# Proteome of human OCI-AML2 acute myeloid leukemia cells (Glu-C digest) (1 to 390 of 2731)

OCI-AML2 is a human acute myeloid leukemia cell line. Whole cells from steady-state culture were digested with Glu-C, which cleaves after glutamate and produces peptides that complement a tryptic digest. This broader coverage aids detection of variant and non-canonical peptides derived from sequencing data.

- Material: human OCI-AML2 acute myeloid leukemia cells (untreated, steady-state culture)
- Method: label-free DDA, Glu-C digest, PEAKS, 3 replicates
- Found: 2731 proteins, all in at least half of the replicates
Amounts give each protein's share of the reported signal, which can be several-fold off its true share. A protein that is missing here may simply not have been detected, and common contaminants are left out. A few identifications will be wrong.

1. HSPD1 60 kDa heat shock protein, mitochondrial [P10809] [2.9%]
2. NCL Nucleolin [P19338] [1.9%]
3. PGK1 Phosphoglycerate kinase 1 [P00558] [1.8%]
4. HSPA8 Heat shock cognate 71 kDa protein [P11142] [1.7%]
5. HSP90AB1 Heat shock protein HSP 90-beta [P08238] [1.7%]
6. ENO1 Alpha-enolase [P06733] [1.7%]
7. MSN Moesin [P26038] [1.6%]
8. MYH9 Myosin-9 [P35579] [1.4%]
9. HSPA5 Endoplasmic reticulum chaperone BiP [P11021] [1.2%]
10. PPIA Peptidyl-prolyl cis-trans isomerase A [P62937] [1.2%]
11. LMNB1 Lamin-B1 [P20700] [1.1%]
12. P4HB Protein disulfide-isomerase [P07237] [1.1%]
13. HSP90AA1 Heat shock protein HSP 90-alpha [P07900] [0.99%]
14. RPS3A Small ribosomal subunit protein eS1 [P61247] [0.98%]
15. EEF2 Elongation factor 2 [P13639] [0.91%]
16. EEF1A1 Elongation factor 1-alpha 1 [P68104] [0.89%]
17. PDIA3 Protein disulfide-isomerase A3 [P30101] [0.85%]
18. COTL1 Coactosin-like protein [Q14019] [0.79%]
19. CORO1A Coronin-1A [P31146] [0.76%]
20. RPS19 Small ribosomal subunit protein eS19 [P39019] [0.75%]
21. PARP1 Poly [ADP-ribose] polymerase 1 [P09874] [0.71%]
22. HNRNPM Heterogeneous nuclear ribonucleoprotein M [P52272] [0.67%]
23. ATP5F1B ATP synthase F(1) complex subunit beta, mitochondrial [P06576] [0.61%]
24. CALR Calreticulin [P27797] [0.58%]
25. LCP1 Plastin-2 [P13796] [0.58%]
26. STMN1 Stathmin [P16949] [0.55%]
27. HSP90B1 Endoplasmin [P14625] [0.54%]
28. CCT8 T-complex protein 1 subunit theta [P50990] [0.53%]
29. TLN1 Talin-1 [Q9Y490] [0.51%]
30. PDIA6 Protein disulfide-isomerase A6 [Q15084] [0.5%]
31. VCP Transitional endoplasmic reticulum ATPase [P55072] [0.48%]
32. PFN1 Profilin-1 [P07737] [0.47%]
33. RPS17 Small ribosomal subunit protein eS17 [P08708] [0.46%]
34. CALM2 Calmodulin-2 [P0DP24] [0.46%]
35. FABP5 Fatty acid-binding protein 5 [Q01469] [0.45%]
36. HSPE1 10 kDa heat shock protein, mitochondrial [P61604] [0.44%]
37. HSPA9 Stress-70 protein, mitochondrial [P38646] [0.44%]
38. VIM Vimentin [P08670] [0.42%]
39. CCT2 T-complex protein 1 subunit beta [P78371] [0.41%]
40. H4C1 Histone H4 [P62805] [0.4%]
41. TPI1 Triosephosphate isomerase [P60174] [0.4%]
42. PRKDC DNA-dependent protein kinase catalytic subunit [P78527] [0.38%]
43. TUFM Elongation factor Tu, mitochondrial [P49411] [0.37%]
44. PRKCSH Glucosidase 2 subunit beta [P14314] [0.37%]
45. HNRNPH1 Heterogeneous nuclear ribonucleoprotein H [P31943] [0.37%]
46. EPRS1 Bifunctional glutamate/proline--tRNA ligase [P07814] [0.37%]
47. HNRNPA2B1 Heterogeneous nuclear ribonucleoproteins A2/B1 [P22626] [0.35%]
48. XRCC5 X-ray repair cross-complementing protein 5 [P13010] [0.35%]
49. ATP5PF ATP synthase peripheral stalk subunit F6, mitochondrial [P18859] [0.35%]
50. HMGB1 High mobility group protein B1 [P09429] [0.34%]
51. PRDX3 Thioredoxin-dependent peroxide reductase, mitochondrial [P30048] [0.34%]
52. PDIA4 Protein disulfide-isomerase A4 [P13667] [0.33%]
53. AARS1 Alanine--tRNA ligase, cytoplasmic [P49588] [0.31%]
54. YBX1 Y-box-binding protein 1 [P67809] [0.31%]
55. DHX9 ATP-dependent RNA helicase A [Q08211] [0.31%]
56. SOD1 Superoxide dismutase [Cu-Zn] [P00441] [0.31%]
57. PEBP1 Phosphatidylethanolamine-binding protein 1 [P30086] [0.31%]
58. ANP32B Acidic leucine-rich nuclear phosphoprotein 32 family member B [Q92688] [0.3%]
59. CFL1 Cofilin-1 [P23528] [0.3%]
60. PSMA5 Proteasome subunit alpha type-5 [P28066] [0.3%]
61. FKBP4 Peptidyl-prolyl cis-trans isomerase FKBP4 [Q02790] [0.29%]
62. ERP29 Endoplasmic reticulum resident protein 29 [P30040] [0.29%]
63. ACAT1 Acetyl-CoA acetyltransferase, mitochondrial [P24752] [0.28%]
64. VAT1L Synaptic vesicle membrane protein VAT-1 homolog-like [Q9HCJ6] [0.28%]
65. CLIC1 Chloride intracellular channel protein 1 [O00299] [0.28%]
66. KPNB1 Importin subunit beta-1 [Q14974] [0.27%]
67. NACA Nascent polypeptide-associated complex subunit alpha, muscle-specific form [E9PAV3] [0.27%]
68. TRIM28 Transcription intermediary factor 1-beta [Q13263] [0.26%]
69. H1-2 Histone H1.2 [P16403] [0.26%]
70. ANP32A Acidic leucine-rich nuclear phosphoprotein 32 family member A [P39687] [0.25%]
71. TALDO1 Transaldolase [P37837] [0.25%]
72. MCM6 DNA replication licensing factor MCM6 [Q14566] [0.25%]
73. RPS2 Small ribosomal subunit protein uS5 [P15880] [0.24%]
74. VDAC1 Non-selective voltage-gated ion channel VDAC1 [P21796] [0.24%]
75. RPS20 Small ribosomal subunit protein uS10 [P60866] [0.24%]
76. CCT4 T-complex protein 1 subunit delta [P50991] [0.24%]
77. EEF1A2 Elongation factor 1-alpha 2 [Q05639] [0.23%]
78. EIF4A1 Eukaryotic initiation factor 4A-I [P60842] [0.23%]
79. RNH1 Ribonuclease inhibitor [P13489] [0.23%]
80. HNRNPU Heterogeneous nuclear ribonucleoprotein U [Q00839] [0.23%]
81. ALDOA Fructose-bisphosphate aldolase A [P04075] [0.23%]
82. UBA1 Ubiquitin-like modifier-activating enzyme 1 [P22314] [0.22%]
83. EEF1B2 Elongation factor 1-beta [P24534] [0.22%]
84. TCP1 T-complex protein 1 subunit alpha [P17987] [0.22%]
85. RPS7 Small ribosomal subunit protein eS7 [P62081] [0.22%]
86. TXN Thioredoxin [P10599] [0.22%]
87. ARHGDIB Rho GDP-dissociation inhibitor 2 [P52566] [0.22%]
88. RPN1 Dolichyl-diphosphooligosaccharide--protein glycosyltransferase subunit 1 [P04843] [0.22%]
89. XRCC6 X-ray repair cross-complementing protein 6 [P12956] [0.22%]
90. YWHAE 14-3-3 protein epsilon [P62258] [0.22%]
91. CES1 Liver carboxylesterase 1 [P23141] [0.22%]
92. NUDC Nuclear migration protein nudC [Q9Y266] [0.21%]
93. PHB1 Prohibitin 1 [P35232] [0.21%]
94. HNRNPL Heterogeneous nuclear ribonucleoprotein L [P14866] [0.21%]
95. RPL23 Large ribosomal subunit protein uL14 [P62829] [0.21%]
96. RPS3 Small ribosomal subunit protein uS3 [P23396] [0.21%]
97. MDH2 Malate dehydrogenase, mitochondrial [P40926] [0.21%]
98. CAPRIN1 Caprin-1 [Q14444] [0.21%]
99. RPS5 Small ribosomal subunit protein uS7 [P46782] [0.2%]
100. HNRNPF Heterogeneous nuclear ribonucleoprotein F [P52597] [0.2%]
101. GMPS GMP synthase [glutamine-hydrolyzing] [P49915] [0.2%]
102. PABPC1 Polyadenylate-binding protein 1 [P11940] [0.2%]
103. BASP1 Brain acid soluble protein 1 [P80723] [0.2%]
104. HYOU1 Hypoxia up-regulated protein 1 [Q9Y4L1] [0.2%]
105. EIF3G Eukaryotic translation initiation factor 3 subunit G [O75821] [0.19%]
106. CAD Multifunctional protein CAD [P27708] [0.19%]
107. HMGN2 Non-histone chromosomal protein HMG-17 [P05204] [0.19%]
108. AHSA1 Activator of 90 kDa heat shock protein ATPase homolog 1 [O95433] [0.19%]
109. SSB Lupus La protein [P05455] [0.19%]
110. IMPDH2 Inosine-5'-monophosphate dehydrogenase 2 [P12268] [0.19%]
111. PLIN3 Perilipin-3 [O60664] [0.18%]
112. PSMC6 26S proteasome regulatory subunit 10B [P62333] [0.18%]
113. LDHB L-lactate dehydrogenase B chain [P07195] [0.18%]
114. PHGDH D-3-phosphoglycerate dehydrogenase [O43175] [0.18%]
115. RAN GTP-binding nuclear protein Ran [P62826] [0.18%]
116. SF3B2 Splicing factor 3B subunit 2 [Q13435] [0.18%]
117. TPR Nucleoprotein TPR [P12270] [0.18%]
118. CAPG Macrophage-capping protein [P40121] [0.17%]
119. YARS1 Tyrosine--tRNA ligase, cytoplasmic [P54577] [0.17%]
120. RPS12 Small ribosomal subunit protein eS12 [P25398] [0.17%]
121. EIF2S2 Eukaryotic translation initiation factor 2 subunit 2 [P20042] [0.17%]
122. SFPQ Splicing factor, proline- and glutamine-rich [P23246] [0.17%]
123. SNU13 NHP2-like protein 1 [P55769] [0.17%]
124. H1-5 Histone H1.5 [P16401] [0.16%]
125. RPLP2 Large ribosomal subunit protein P2 [P05387] [0.16%]
126. YWHAB 14-3-3 protein beta/alpha [P31946] [0.16%]
127. FASN Fatty acid synthase [P49327] [0.16%]
128. C1QBP Complement component 1 Q subcomponent-binding protein, mitochondrial [Q07021] [0.16%]
129. COX5A Cytochrome c oxidase subunit 5A, mitochondrial [P20674] [0.16%]
130. BRD7 Bromodomain-containing protein 7 [Q9NPI1] [0.15%]
131. YWHAQ 14-3-3 protein theta [P27348] [0.15%]
132. PTPRC Receptor-type tyrosine-protein phosphatase C [P08575] [0.15%]
133. THRAP3 Thyroid hormone receptor-associated protein 3 [Q9Y2W1] [0.15%]
134. CANX Calnexin [P27824] [0.15%]
135. GSTP1 Glutathione S-transferase P [P09211] [0.15%]
136. RPL3 Large ribosomal subunit protein uL3 [P39023] [0.15%]
137. RPS6 Small ribosomal subunit protein eS6 [P62753] [0.14%]
138. RPL32 Large ribosomal subunit protein eL32 [P62910] [0.14%]
139. SRSF3 Serine/arginine-rich splicing factor 3 [P84103] [0.14%]
140. PRDX1 Peroxiredoxin-1 [Q06830] [0.14%]
141. VAMP8 Vesicle-associated membrane protein 8 [Q9BV40] [0.14%]
142. RPL12 Large ribosomal subunit protein uL11 [P30050] [0.14%, seen in 2 of 3]
143. MTHFD1 C-1-tetrahydrofolate synthase, cytoplasmic [P11586] [0.14%]
144. PPIB Peptidyl-prolyl cis-trans isomerase B [P23284] [0.14%]
145. UBA2 SUMO-activating enzyme subunit 2 [Q9UBT2] [0.14%]
146. FEN1 Flap endonuclease 1 [P39748] [0.14%]
147. MTPN Myotrophin [P58546] [0.13%]
148. PCNA Proliferating cell nuclear antigen [P12004] [0.13%]
149. DPYSL2 Dihydropyrimidinase-related protein 2 [Q16555] [0.13%]
150. RPL6 Large ribosomal subunit protein eL6 [Q02878] [0.13%]
151. RPL21 Large ribosomal subunit protein eL21 [P46778] [0.13%]
152. SF3A2 Splicing factor 3A subunit 2 [Q15428] [0.13%]
153. RAC2 Ras-related C3 botulinum toxin substrate 2 [P15153] [0.13%, seen in 2 of 3]
154. RPL7A Large ribosomal subunit protein eL8 [P62424] [0.13%]
155. MCM4 DNA replication licensing factor MCM4 [P33991] [0.13%]
156. PRDX5 Peroxiredoxin-5, mitochondrial [P30044] [0.13%]
157. ARHGDIA Rho GDP-dissociation inhibitor 1 [P52565] [0.13%]
158. PGD 6-phosphogluconate dehydrogenase, decarboxylating [P52209] [0.13%]
159. EEF1D Elongation factor 1-delta [P29692] [0.13%, seen in 2 of 3]
160. MCM2 DNA replication licensing factor MCM2 [P49736] [0.13%]
161. ERH Enhancer of rudimentary homolog [P84090] [0.13%]
162. H1-4 Histone H1.4 [P10412] [0.12%]
163. ITGAL Integrin alpha-L [P20701] [0.12%]
164. PTGES3 Prostaglandin E synthase 3 [Q15185] [0.12%]
165. CKAP4 Cytoskeleton-associated protein 4 [Q07065] [0.12%]
166. PKM Pyruvate kinase PKM [P14618] [0.12%, seen in 2 of 3]
167. TAGLN2 Transgelin-2 [P37802] [0.12%]
168. PARK7 Parkinson disease protein 7 [Q99497] [0.12%]
169. TKT Transketolase [P29401] [0.12%]
170. CLTC Clathrin heavy chain 1 [Q00610] [0.12%]
171. HSPA4 Heat shock 70 kDa protein 4 [P34932] [0.12%]
172. EIF2S1 Eukaryotic translation initiation factor 2 subunit 1 [P05198] [0.12%]
173. MDH1 Malate dehydrogenase, cytoplasmic [P40925] [0.12%]
174. CACYBP Calcyclin-binding protein [Q9HB71] [0.12%]
175. LBR Delta(14)-sterol reductase LBR [Q14739] [0.12%]
176. S100A11 Protein S100-A11 [P31949] [0.12%]
177. ACLY ATP-citrate synthase [P53396] [0.12%]
178. RPS14 Small ribosomal subunit protein uS11 [P62263] [0.12%]
179. RPL4 Large ribosomal subunit protein uL4 [P36578] [0.12%]
180. ARPC3 Actin-related protein 2/3 complex subunit 3 [O15145] [0.11%]
181. RPL15 Large ribosomal subunit protein eL15 [P61313] [0.11%]
182. COPB2 Coatomer subunit beta' [P35606] [0.11%]
183. EZR Ezrin [P15311] [0.11%]
184. KARS1 Lysine--tRNA ligase [Q15046] [0.11%]
185. IQGAP1 Ras GTPase-activating-like protein IQGAP1 [P46940] [0.11%]
186. KHDRBS1 KH domain-containing, RNA-binding, signal transduction-associated protein 1 [Q07666] [0.11%]
187. RPL11 Large ribosomal subunit protein uL5 [P62913] [0.11%]
188. CYRIB CYFIP-related Rac1 interactor B [Q9NUQ9] [0.11%]
189. TXNDC5 Thioredoxin domain-containing protein 5 [Q8NBS9] [0.11%]
190. RPL37 Large ribosomal subunit protein eL37 [P61927] [0.11%]
191. CCT6A T-complex protein 1 subunit zeta [P40227] [0.1%]
192. HNRNPA0 Heterogeneous nuclear ribonucleoprotein A0 [Q13151] [0.1%, seen in 2 of 3]
193. PRDX6 Peroxiredoxin-6 [P30041] [0.1%]
194. LRPPRC Leucine-rich PPR motif-containing protein, mitochondrial [P42704] [0.1%]
195. G3BP1 Ras GTPase-activating protein-binding protein 1 [Q13283] [0.1%]
196. HNRNPA3 Heterogeneous nuclear ribonucleoprotein A3 [P51991] [0.1%]
197. SRP68 Signal recognition particle subunit SRP68 [Q9UHB9] [0.1%]
198. TFAM Transcription factor A, mitochondrial [Q00059] [0.1%]
199. PFDN2 Prefoldin subunit 2 [Q9UHV9] [0.099%]
200. MATR3 Matrin-3 [P43243] [0.099%]
201. FLNA Filamin-A [P21333] [0.098%]
202. CLNS1A Methylosome subunit pICln [P54105] [0.098%]
203. ARPC2 Actin-related protein 2/3 complex subunit 2 [O15144] [0.098%]
204. NUCB2 Nucleobindin-2 [P80303] [0.098%]
205. RPN2 Dolichyl-diphosphooligosaccharide--protein glycosyltransferase subunit 2 [P04844] [0.098%]
206. BCAP31 B-cell receptor-associated protein 31 [P51572] [0.098%]
207. EIF6 Eukaryotic translation initiation factor 6 [P56537] [0.096%]
208. ALDH1B1 Aldehyde dehydrogenase X, mitochondrial [P30837] [0.095%]
209. CD44 CD44 antigen [P16070] [0.094%]
210. LETM1 Mitochondrial proton/calcium exchanger protein [O95202] [0.093%]
211. LGALS1 Galectin-1 [P09382] [0.093%]
212. RPLP0 Large ribosomal subunit protein uL10 [P05388] [0.092%]
213. PRDX2 Peroxiredoxin-2 [P32119] [0.092%]
214. ALDH18A1 Delta-1-pyrroline-5-carboxylate synthase [P54886] [0.092%]
215. RPS28 Small ribosomal subunit protein eS28 [P62857] [0.091%]
216. EIF5B Eukaryotic translation initiation factor 5B [O60841] [0.091%]
217. EEF1G Elongation factor 1-gamma [P26641] [0.091%]
218. CDC42 Cell division control protein 42 homolog [P60953] [0.089%]
219. ZYX Zyxin [Q15942] [0.088%]
220. SET Protein SET [Q01105] [0.088%]
221. HADHA Trifunctional enzyme subunit alpha, mitochondrial [P40939] [0.088%]
222. RPL36 Large ribosomal subunit protein eL36 [Q9Y3U8] [0.088%, seen in 2 of 3]
223. ATP5PB ATP synthase peripheral stalk subunit b, mitochondrial [P24539] [0.087%]
224. MCM7 DNA replication licensing factor MCM7 [P33993] [0.087%]
225. PSMB7 Proteasome subunit beta type-7 [Q99436] [0.087%]
226. CCT7 T-complex protein 1 subunit eta [Q99832] [0.087%]
227. KHSRP Far upstream element-binding protein 2 [Q92945] [0.086%]
228. PDCD5 Programmed cell death protein 5 [O14737] [0.086%]
229. ILF2 Interleukin enhancer-binding factor 2 [Q12905] [0.086%]
230. SND1 Staphylococcal nuclease domain-containing protein 1 [Q7KZF4] [0.086%]
231. NOP56 Nucleolar protein 56 [O00567] [0.085%]
232. NEDD8 Ubiquitin-like protein NEDD8 [Q15843] [0.084%]
233. STOML2 Stomatin-like protein 2, mitochondrial [Q9UJZ1] [0.084%]
234. DDX5 Probable ATP-dependent RNA helicase DDX5 [P17844] [0.084%]
235. ETFA Electron transfer flavoprotein subunit alpha, mitochondrial [P13804] [0.084%]
236. PRPF8 Pre-mRNA-processing-splicing factor 8 [Q6P2Q9] [0.084%]
237. SRRM1 Serine/arginine repetitive matrix protein 1 [Q8IYB3] [0.083%]
238. NHERF1 Na(+)/H(+) exchange regulatory cofactor NHE-RF1 [O14745] [0.083%]
239. CCAR2 Cell cycle and apoptosis regulator protein 2 [Q8N163] [0.083%]
240. MNDA Myeloid cell nuclear differentiation antigen [P41218] [0.082%]
241. OTUB1 Ubiquitin thioesterase OTUB1 [Q96FW1] [0.082%]
242. DARS1 Aspartate--tRNA ligase, cytoplasmic [P14868] [0.082%]
243. RCC2 Protein RCC2 [Q9P258] [0.081%]
244. DYNC1H1 Cytoplasmic dynein 1 heavy chain 1 [Q14204] [0.081%]
245. LONP1 Lon protease homolog, mitochondrial [P36776] [0.081%]
246. DDB1 DNA damage-binding protein 1 [Q16531] [0.081%]
247. TOMM70 Mitochondrial import receptor subunit TOM70 [O94826] [0.081%]
248. IARS2 Isoleucine--tRNA ligase, mitochondrial [Q9NSE4] [0.08%]
249. USP5 Ubiquitin carboxyl-terminal hydrolase 5 [P45974] [0.08%]
250. CAPZB F-actin-capping protein subunit beta [P47756] [0.079%, seen in 2 of 3]
251. SUPT16H FACT complex subunit SPT16 [Q9Y5B9] [0.078%]
252. HSPB1 Heat shock protein beta-1 [P04792] [0.078%]
253. NNT NAD(P) transhydrogenase, mitochondrial [Q13423] [0.078%]
254. GARS1 Glycine--tRNA ligase [P41250] [0.078%]
255. ACTR3 Actin-related protein 3 [P61158] [0.077%]
256. BSG Basigin [P35613] [0.076%]
257. ACADM Medium-chain specific acyl-CoA dehydrogenase, mitochondrial [P11310] [0.076%]
258. LRRC59 Leucine-rich repeat-containing protein 59 [Q96AG4] [0.076%]
259. CBX1 Chromobox protein homolog 1 [P83916] [0.076%]
260. PPM1G Protein phosphatase 1G [O15355] [0.075%]
261. GEMIN5 Gem-associated protein 5 [Q8TEQ6] [0.075%]
262. CNPY3 Protein canopy homolog 3 [Q9BT09] [0.075%]
263. TPT1 Translationally-controlled tumor protein [P13693] [0.074%]
264. RCC1 Regulator of chromosome condensation [P18754] [0.073%]
265. B2M Beta-2-microglobulin [P61769] [0.073%]
266. PHB2 Prohibitin-2 [Q99623] [0.073%]
267. RPL35A Large ribosomal subunit protein eL33 [P18077] [0.073%]
268. VASP Vasodilator-stimulated phosphoprotein [P50552] [0.073%]
269. RPSA Small ribosomal subunit protein uS2 [P08865] [0.072%]
270. CAT Catalase [P04040] [0.072%]
271. ATP5F1C ATP synthase F(1) complex subunit gamma, mitochondrial [P36542] [0.072%]
272. LYPLA1 Acyl-protein thioesterase 1 [O75608] [0.072%]
273. NAP1L4 Nucleosome assembly protein 1-like 4 [Q99733] [0.071%]
274. NARS1 Asparagine--tRNA ligase, cytoplasmic [O43776] [0.071%]
275. RPS21 Small ribosomal subunit protein eS21 [P63220] [0.07%, seen in 2 of 3]
276. EIF3A Eukaryotic translation initiation factor 3 subunit A [Q14152] [0.07%]
277. IDH1 Isocitrate dehydrogenase [NADP] cytoplasmic [O75874] [0.07%]
278. ARPC1B Actin-related protein 2/3 complex subunit 1B [O15143] [0.069%]
279. SCCPDH Saccharopine dehydrogenase-like oxidoreductase [Q8NBX0] [0.069%]
280. PSMC3 26S proteasome regulatory subunit 6A [P17980] [0.068%, seen in 2 of 3]
281. RPS10 Small ribosomal subunit protein eS10 [P46783] [0.068%]
282. HM13 Signal peptide peptidase [Q8TCT9] [0.067%]
283. IARS1 Isoleucine--tRNA ligase, cytoplasmic [P41252] [0.067%]
284. CAND1 Cullin-associated NEDD8-dissociated protein 1 [Q86VP6] [0.067%]
285. MYDGF Myeloid-derived growth factor [Q969H8] [0.067%]
286. PFAS Phosphoribosylformylglycinamidine synthase [O15067] [0.067%]
287. RPS8 Small ribosomal subunit protein eS8 [P62241] [0.067%]
288. SSRP1 FACT complex subunit SSRP1 [Q08945] [0.066%]
289. ALDH9A1 4-trimethylaminobutyraldehyde dehydrogenase [P49189] [0.066%]
290. PTMA Prothymosin alpha [P06454] [0.066%]
291. PPP2R1A Serine/threonine-protein phosphatase 2A 65 kDa regulatory subunit A alpha isoform [P30153] [0.066%]
292. PSME3 Proteasome activator complex subunit 3 [P61289] [0.065%]
293. MIF Macrophage migration inhibitory factor [P14174] [0.065%, seen in 2 of 3]
294. LAT2 Linker for activation of T-cells family member 2 [Q9GZY6] [0.065%]
295. DDX21 Nucleolar RNA helicase 2 [Q9NR30] [0.065%, seen in 2 of 3]
296. CHD4 Chromodomain-helicase-DNA-binding protein 4 [Q14839] [0.065%]
297. DNAJC8 DnaJ homolog subfamily C member 8 [O75937] [0.065%]
298. ACIN1 Apoptotic chromatin condensation inducer in the nucleus [Q9UKV3] [0.064%]
299. PNP Purine nucleoside phosphorylase [P00491] [0.064%]
300. TRAP1 Heat shock protein 75 kDa, mitochondrial [Q12931] [0.064%]
301. TOP2B DNA topoisomerase 2-beta [Q02880] [0.063%]
302. PSME1 Proteasome activator complex subunit 1 [Q06323] [0.063%]
303. APOBR Apolipoprotein B receptor [Q0VD83] [0.063%]
304. RPL9 Large ribosomal subunit protein uL6 [P32969] [0.063%]
305. SF3B3 Splicing factor 3B subunit 3 [Q15393] [0.063%]
306. GLRX Glutaredoxin-1 [P35754] [0.062%]
307. SRSF7 Serine/arginine-rich splicing factor 7 [Q16629] [0.062%]
308. PNN Pinin [Q9H307] [0.061%]
309. SDHA Succinate dehydrogenase [ubiquinone] flavoprotein subunit, mitochondrial [P31040] [0.061%]
310. EFHD2 EF-hand domain-containing protein D2 [Q96C19] [0.06%]
311. ABCF1 ATP-binding cassette sub-family F member 1 [Q8NE71] [0.06%]
312. PSMC5 26S proteasome regulatory subunit 8 [P62195] [0.06%]
313. MRPL12 Large ribosomal subunit protein bL12m [P52815] [0.06%]
314. COX4I1 Cytochrome c oxidase subunit 4 isoform 1, mitochondrial [P13073] [0.059%]
315. COPG1 Coatomer subunit gamma-1 [Q9Y678] [0.059%]
316. DKC1 H/ACA ribonucleoprotein complex subunit DKC1 [O60832] [0.058%, seen in 2 of 3]
317. VARS1 Valine--tRNA ligase [P26640] [0.058%]
318. SNCA Alpha-synuclein [P37840] [0.058%, seen in 2 of 3]
319. SNRNP200 U5 small nuclear ribonucleoprotein 200 kDa helicase [O75643] [0.058%]
320. UQCRH Cytochrome b-c1 complex subunit 6, mitochondrial [P07919] [0.058%]
321. MT-CO2 Cytochrome c oxidase subunit 2 [P00403] [0.058%]
322. FUBP3 Far upstream element-binding protein 3 [Q96I24] [0.058%]
323. PSMC1 26S proteasome regulatory subunit 4 [P62191] [0.058%]
324. SARS1 Serine--tRNA ligase, cytoplasmic [P49591] [0.058%]
325. SF3A1 Splicing factor 3A subunit 1 [Q15459] [0.057%]
326. S100A9 Protein S100-A9 [P06702] [0.057%]
327. PSME2 Proteasome activator complex subunit 2 [Q9UL46] [0.057%]
328. NAA10 N-alpha-acetyltransferase 10 [P41227] [0.056%]
329. PTBP1 Polypyrimidine tract-binding protein 1 [P26599] [0.056%, seen in 2 of 3]
330. RPS15 Small ribosomal subunit protein uS19 [P62841] [0.056%]
331. RPL10A Large ribosomal subunit protein uL1 [P62906] [0.055%, seen in 2 of 3]
332. TBCB Tubulin-folding cofactor B [Q99426] [0.055%]
333. POLR1A DNA-directed RNA polymerase I subunit RPA1 [O95602] [0.055%]
334. RPS25 Small ribosomal subunit protein eS25 [P62851] [0.055%, seen in 2 of 3]
335. DNAJC7 DnaJ homolog subfamily C member 7 [Q99615] [0.055%]
336. HNRNPUL2 Heterogeneous nuclear ribonucleoprotein U-like protein 2 [Q1KMD3] [0.055%]
337. GDI2 Rab GDP dissociation inhibitor beta [P50395] [0.054%]
338. ATP5PD ATP synthase peripheral stalk subunit d, mitochondrial [O75947] [0.054%]
339. DUT Deoxyuridine 5'-triphosphate nucleotidohydrolase, mitochondrial [P33316] [0.054%, seen in 2 of 3]
340. ATP5F1D ATP synthase F(1) complex subunit delta, mitochondrial [P30049] [0.054%]
341. COPB1 Coatomer subunit beta [P53618] [0.054%]
342. CS Citrate synthase, mitochondrial [O75390] [0.054%]
343. DPY30 Protein dpy-30 homolog [Q9C005] [0.053%]
344. PSMA3 Proteasome subunit alpha type-3 [P25788] [0.053%]
345. COA6 Cytochrome c oxidase assembly factor 6 homolog [Q5JTJ3] [0.053%, seen in 2 of 3]
346. MANF Mesencephalic astrocyte-derived neurotrophic factor [P55145] [0.053%, seen in 2 of 3]
347. RUVBL2 RuvB-like 2 [Q9Y230] [0.052%]
348. SF3B1 Splicing factor 3B subunit 1 [O75533] [0.052%]
349. UHRF1 E3 ubiquitin-protein ligase UHRF1 [Q96T88] [0.051%]
350. NAA15 N-alpha-acetyltransferase 15, NatA auxiliary subunit [Q9BXJ9] [0.051%]
351. PCBP1 Poly(rC)-binding protein 1 [Q15365] [0.051%]
352. TARS1 Threonine--tRNA ligase 1, cytoplasmic [P26639] [0.051%]
353. ECHS1 Enoyl-CoA hydratase, mitochondrial [P30084] [0.051%]
354. PSMC2 26S proteasome regulatory subunit 7 [P35998] [0.051%]
355. RNPEP Aminopeptidase B [Q9H4A4] [0.05%]
356. WARS1 Tryptophan--tRNA ligase, cytoplasmic [P23381] [0.05%]
357. EIF3I Eukaryotic translation initiation factor 3 subunit I [Q13347] [0.05%]
358. SUCLG2 Succinate--CoA ligase [GDP-forming] subunit beta, mitochondrial [Q96I99] [0.05%]
359. RPA1 Replication protein A 70 kDa DNA-binding subunit [P27694] [0.05%]
360. S100A4 Protein S100-A4 [P26447] [0.05%]
361. LARS1 Leucine--tRNA ligase, cytoplasmic [Q9P2J5] [0.05%]
362. PYM1 Partner of Y14 and mago [Q9BRP8] [0.05%]
363. PRPF19 Pre-mRNA-processing factor 19 [Q9UMS4] [0.05%]
364. GTF3C6 General transcription factor 3C polypeptide 6 [Q969F1] [0.049%]
365. SMC3 Structural maintenance of chromosomes protein 3 [Q9UQE7] [0.049%]
366. PAK2 Serine/threonine-protein kinase PAK 2 [Q13177] [0.049%]
367. HCLS1 Hematopoietic lineage cell-specific protein [P14317] [0.049%]
368. KIF5B Kinesin-1 heavy chain [P33176] [0.049%]
369. INPP5D Phosphatidylinositol 3,4,5-trisphosphate 5-phosphatase 1 [Q92835] [0.048%]
370. UBA3 NEDD8-activating enzyme E1 catalytic subunit [Q8TBC4] [0.048%, seen in 2 of 3]
371. GLO1 Lactoylglutathione lyase [Q04760] [0.048%, seen in 2 of 3]
372. EXOSC1 Exosome complex component CSL4 [Q9Y3B2] [0.048%]
373. PLEK Pleckstrin [P08567] [0.048%]
374. TXLNA Alpha-taxilin [P40222] [0.048%]
375. MRPL11 Large ribosomal subunit protein uL11m [Q9Y3B7] [0.048%]
376. SNRPA1 U2 small nuclear ribonucleoprotein A' [P09661] [0.048%]
377. MYC Myc proto-oncogene protein [P01106] [0.047%, seen in 2 of 3]
378. SNX3 Sorting nexin-3 [O60493] [0.047%]
379. DIAPH1 Protein diaphanous homolog 1 [O60610] [0.047%]
380. ARHGAP4 Rho GTPase-activating protein 4 [P98171] [0.047%]
381. UBTF Nucleolar transcription factor 1 [P17480] [0.047%]
382. IPO7 Importin-7 [O95373] [0.046%]
383. COPA Coatomer subunit alpha [P53621] [0.046%]
384. TMSB10 Thymosin beta-10 [P63313] [0.046%, seen in 2 of 3]
385. SERPINB1 Leukocyte elastase inhibitor [P30740] [0.046%]
386. DHX37 Probable ATP-dependent RNA helicase DHX37 [Q8IY37] [0.046%]
387. SARNP SAP domain-containing ribonucleoprotein [P82979] [0.046%]
388. SNRNP70 U1 small nuclear ribonucleoprotein 70 kDa [P08621] [0.045%]
389. ITGB2 Integrin beta-2 [P05107] [0.045%]
390. ZNF207 BUB3-interacting and GLEBS motif-containing protein ZNF207 [O43670] [0.045%]

HSPD1, nucleolin, PGK1 and cytosolic HSP70/HSP90 dominate, with hematopoietic cytoskeletal proteins such as coronin-1A, L-plastin and coactosin-like protein (COTL1) also prominent. Histone H4 ranks lower than in tryptic digests because of the protease used.